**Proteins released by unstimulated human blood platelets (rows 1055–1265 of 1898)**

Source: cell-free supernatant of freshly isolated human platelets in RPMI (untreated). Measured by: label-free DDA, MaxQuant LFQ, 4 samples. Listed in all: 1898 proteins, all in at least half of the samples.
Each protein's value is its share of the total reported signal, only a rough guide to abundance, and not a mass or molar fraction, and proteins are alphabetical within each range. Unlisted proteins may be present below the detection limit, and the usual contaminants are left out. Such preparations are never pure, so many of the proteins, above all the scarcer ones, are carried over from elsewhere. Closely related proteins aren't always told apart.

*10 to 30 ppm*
Gene	Protein
ABHD16A	Phosphatidylserine lipase ABHD16A
ACADM	Medium-chain specific acyl-CoA dehydrogenase, mitochondrial
ACP2	Lysosomal acid phosphatase
ADD3	Gamma-adducin
ADIPOQ	Adiponectin
ADSL	Adenylosuccinate lyase
ARHGEF7	Rho guanine nucleotide exchange factor 7
ARL8A	ADP-ribosylation factor-like protein 8A
ATP5F1EP2/ATP5F1E	ATP synthase subunit epsilon-like protein, mitochondrial
ATP5ME	ATP synthase F(0) complex subunit e, mitochondrial
ATP5MG	ATP synthase F(0) complex subunit g, mitochondrial
ATP8A1	Phospholipid-transporting ATPase IA
BAX	Apoptosis regulator BAX
BZW1	eIF5-mimic protein 2
BZW2	eIF5-mimic protein 1
CASP6	Caspase-6
CAVIN1	Caveolae-associated protein 1
CCAR1	Cell division cycle and apoptosis regulator protein 1
CCDC124	Coiled-coil domain-containing protein 124
CD226	CD226 antigen
CD55	Complement decay-accelerating factor
CD59	CD59 glycoprotein
CETP	Cholesteryl ester transfer protein
CHMP2A	Charged multivesicular body protein 2a
CHMP6	Charged multivesicular body protein 6
CLDN5	Claudin-5
COCH	Cochlin
COL4A2	Collagen alpha-2(IV) chain
COPS2	COP9 signalosome complex subunit 2
CPN1	Carboxypeptidase N catalytic chain
CRYL1	Lambda-crystallin homolog
CSNK2A2	Casein kinase II subunit alpha'
CXCL5	C-X-C motif chemokine 5
CYB5R1	NADH-cytochrome b5 reductase 1
CYC1	Cytochrome c1, heme protein, mitochondrial
DAP	Death-associated protein 1
DCN	Decorin
DCTD	Deoxycytidylate deaminase
DCTN3	Dynactin subunit 3
DCXR	L-xylulose reductase
DENR	Density-regulated protein
DHRS7	Dehydrogenase/reductase SDR family member 7
DNAJB6	DnaJ homolog subfamily B member 6
DNPEP	Aspartyl aminopeptidase
DOK1	Docking protein 1
ECHS1	Enoyl-CoA hydratase, mitochondrial
EEA1	Early endosome antigen 1
EIF2B1	Translation initiation factor eIF2B subunit alpha
EIF3D	Eukaryotic translation initiation factor 3 subunit D
EIF3J	Eukaryotic translation initiation factor 3 subunit J
EIF4G1	Eukaryotic translation initiation factor 4 gamma 1
EIF4G2	Eukaryotic translation initiation factor 4 gamma 2
EIF4H	Eukaryotic translation initiation factor 4H
F11	Coagulation factor XI
F9	Coagulation factor IX
FCGR2A/FCGR2C	Low affinity immunoglobulin gamma Fc region receptor II-a
GABARAPL2	Gamma-aminobutyric acid receptor-associated protein-like 2
GALK1	Galactokinase
GALNT1	Polypeptide N-acetylgalactosaminyltransferase 1
GBP4	Guanylate-binding protein 4
GIT1	ARF GTPase-activating protein GIT1
GLB1	Beta-galactosidase
GM2A	Ganglioside GM2 activator
GMPPB	Mannose-1-phosphate guanylyltransferase catalytic subunit beta
GOLIM4	Golgi integral membrane protein 4
GOT1	Aspartate aminotransferase, cytoplasmic
GPS1	COP9 signalosome complex subunit 1
GSTM3	Glutathione S-transferase Mu 3
GTPBP2	GTP-binding protein 2
GUCY1A1	Guanylate cyclase soluble subunit alpha-1
GUSB	Beta-glucuronidase
HGS	Hepatocyte growth factor-regulated tyrosine kinase substrate
HINT2	Adenosine 5'-monophosphoramidase HINT2
HIST1H4A	Histone H4
HMGN2	Non-histone chromosomal protein HMG-17
HPCAL1/HPCA	Hippocalcin-like protein 1
HPGD	15-hydroxyprostaglandin dehydrogenase [NAD(+)]
HPR	Haptoglobin-related protein
IDH3A	Isocitrate dehydrogenase [NAD] subunit alpha, mitochondrial
IGF2	Insulin-like growth factor 2
IGFBP2	Insulin-like growth factor-binding protein 2
IGHV3-72	Immunoglobulin heavy variable 3-72
KARS1	Lysine--tRNA ligase
KIAA0513	Uncharacterized protein KIAA0513
KTN1	Kinectin
LAMP2	Lysosome-associated membrane glycoprotein 2
LANCL1	Glutathione S-transferase LANCL1
LHFPL2	LHFPL tetraspan subfamily member 2 protein
LIMA1	LIM domain and actin-binding protein 1
LIPA	Lysosomal acid lipase/cholesteryl ester hydrolase
LMNA	Prelamin-A/C
LPA	Apolipoprotein(a)
LRRC59	Leucine-rich repeat-containing protein 59
LYPLA2	Acyl-protein thioesterase 2
LZIC	Protein LZIC
MAP4K4	Mitogen-activated protein kinase kinase kinase kinase 4
MAPKAPK2	MAP kinase-activated protein kinase 2
ME1	NADP-dependent malic enzyme
METAP1	Methionine aminopeptidase 1
MFSD1	Lysosomal dipeptide transporter MFSD1
MIF	Macrophage migration inhibitory factor
MINDY1	Ubiquitin carboxyl-terminal hydrolase MINDY-1
MINPP1	Multiple inositol polyphosphate phosphatase 1
MTSS1	Protein MTSS 1
MYO18A	Unconventional myosin-XVIIIa
NAGA	Alpha-N-acetylgalactosaminidase
NASP	Nuclear autoantigenic sperm protein
NDUFA4	Cytochrome c oxidase subunit NDUFA4
NIT2	Omega-amidase NIT2
NPC2	NPC intracellular cholesterol transporter 2
NUP93	Nuclear pore complex protein Nup93
OPA1	Dynamin-like GTPase OPA1, mitochondrial
PABPC1/PABPC3	Polyadenylate-binding protein 1
PAFAH1B2P68402	Platelet-activating factor acetylhydrolase IB subunit alpha2
PCBP2	Poly(rC)-binding protein 2
PDE3A	cGMP-inhibited 3',5'-cyclic phosphodiesterase 3A
PDGFD	Platelet-derived growth factor D
PDHA1	Pyruvate dehydrogenase E1 component subunit alpha, somatic form, mitochondrial
PDHB	Pyruvate dehydrogenase E1 component subunit beta, mitochondrial
PFDN1	Prefoldin subunit 1
PGP	Glycerol-3-phosphate phosphatase
PICALM	Phosphatidylinositol-binding clathrin assembly protein
PIN1	Peptidyl-prolyl cis-trans isomerase NIMA-interacting 1
PIP4P2	Type 2 phosphatidylinositol 4,5-bisphosphate 4-phosphatase
PLCG2	1-phosphatidylinositol 4,5-bisphosphate phosphodiesterase gamma-2
PLOD3	Multifunctional procollagen lysine hydroxylase and glycosyltransferase LH3
POSTN	Periostin
PPCS	Phosphopantothenate--cysteine ligase
PPID	Peptidyl-prolyl cis-trans isomerase D
PPP1CC	Serine/threonine-protein phosphatase PP1-gamma catalytic subunit
PPP1R9B	Neurabin-2
PPP3R1	Calcineurin subunit B type 1
PPP6R2	Serine/threonine-protein phosphatase 6 regulatory subunit 2
PRKAR2A	cAMP-dependent protein kinase type II-alpha regulatory subunit
PRNP	Major prion protein
PROSER2	Proline and serine-rich protein 2
PSMC3	26S proteasome regulatory subunit 6A
PSMD10	26S proteasome non-ATPase regulatory subunit 10
PSMD3	26S proteasome non-ATPase regulatory subunit 3
PSMD9	26S proteasome non-ATPase regulatory subunit 9
PTBP1	Polypyrimidine tract-binding protein 1
PTP4A2	Protein tyrosine phosphatase type IVA 2
PTPRC	Receptor-type tyrosine-protein phosphatase C
PURA	Transcriptional activator protein Pur-alpha
QDPR	Dihydropteridine reductase
RAB18	Ras-related protein Rab-18
RAB21	Ras-related protein Rab-21
RAB35	Ras-related protein Rab-35
RANBP1	Ran-specific GTPase-activating protein
RHOG	Rho-related GTP-binding protein RhoG
RP2	Protein XRP2
RPIA	Ribose-5-phosphate isomerase
RPL13	Large ribosomal subunit protein eL13
RPS12	Small ribosomal subunit protein eS12
RPS6KA3	Ribosomal protein S6 kinase alpha-3
RRBP1	Ribosome-binding protein 1
RTCB	RNA-splicing ligase RtcB homolog
SARG	Specifically androgen-regulated gene protein
SCRN1	Secernin-1
SDF4	45 kDa calcium-binding protein
SEC13	Protein SEC13 homolog
SEC23A	Protein transport protein Sec23A
SEPTIN9	Septin-9
SFPQ	Splicing factor, proline- and glutamine-rich
SFXN3	Sideroflexin-3
SH3GL1	Endophilin-A2
SH3GLB1	Endophilin-B1
SHMT2	Serine hydroxymethyltransferase, mitochondrial
SKP1	S-phase kinase-associated protein 1
SLAIN2	SLAIN motif-containing protein 2
SMS	Spermine synthase
SNX6	Sorting nexin-6
SRSF3	Serine/arginine-rich splicing factor 3
SSBP1	Single-stranded DNA-binding protein, mitochondrial
STRN	Striatin
STRN3	Striatin-3
SUCLG1	Succinate--CoA ligase [ADP/GDP-forming] subunit alpha, mitochondrial
SUGT1	Protein SGT1 homolog
SUSD1	Sushi domain-containing protein 1
TAOK3	Serine/threonine-protein kinase TAO3
TBC1D13	TBC1 domain family member 13
TBCD	Tubulin-specific chaperone D
TCOF1	Treacle protein
TIPRL	TIP41-like protein
TKFC	Triokinase/FMN cyclase
TMEM109	Voltage-gated monoatomic cation channel TMEM109
TMEM30A	Cell cycle control protein 50A
TMT1A	Thiol S-methyltransferase TMT1A
TNPO1	Transportin-1
TOLLIP	Toll-interacting protein
TOM1L2	TOM1-like protein 2
TRAPPC3	Trafficking protein particle complex subunit 3
TRIP10	Cdc42-interacting protein 4
TSPAN14	Tetraspanin-14
TSPO	Translocator protein
TXNDC12	Thioredoxin domain-containing protein 12
UBE2D3/UBE2D2	Ubiquitin-conjugating enzyme E2 D3
UFD1	Ubiquitin recognition factor in ER-associated degradation protein 1
UFL1	E3 UFM1-protein ligase 1
UFM1	Ubiquitin-fold modifier 1
UTRN	Utrophin
UXS1	UDP-glucuronic acid decarboxylase 1
VBP1	Prefoldin subunit 3
VPS4B	Vacuolar protein sorting-associated protein 4B
VTA1	Vacuolar protein sorting-associated protein VTA1 homolog
WASF2	Actin-binding protein WASF2
WBP2	WW domain-binding protein 2
YES1	Tyrosine-protein kinase Yes
YKT6	Synaptobrevin homolog YKT6
YOD1	Ubiquitin thioesterase OTU1
ZNF185	Zinc finger protein 185